Title: I6TRR8 – SND1-BRAF fusion in Homo sapiens

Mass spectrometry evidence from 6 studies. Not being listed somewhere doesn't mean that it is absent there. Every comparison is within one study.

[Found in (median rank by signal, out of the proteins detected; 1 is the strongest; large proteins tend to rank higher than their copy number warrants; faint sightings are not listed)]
- KCNR cells: rank 280 of 8700 (1 study)
- MAST109 cells: rank 320 of 8700 (1 study)
- Mast97 cells: rank 320 of 8700 (1 study)
- SEM cells: rank 570 of 8100 (1 study)
- craniopharyngioma: rank 940 of 5300 (1 study)
- coronary artery smooth muscle cells: rank 870 of 4000 (1 study)
- TIG-3 cells: rank 3500 of 6700 (1 study)
- organotypic epidermis: rank 4700 of 6700 (1 study)

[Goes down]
- CTCF degradation by IAA (24 h) vs untreated, in human SEM B-cell acute lymphoblastic leukemia cells carrying an auxin-inducible degron on CTCF: 1.3× (n=3)
- CTCF degradation by IAA (48 h) vs untreated, in human SEM B-cell acute lymphoblastic leukemia cells carrying an auxin-inducible degron on CTCF: 1.4× (n=3)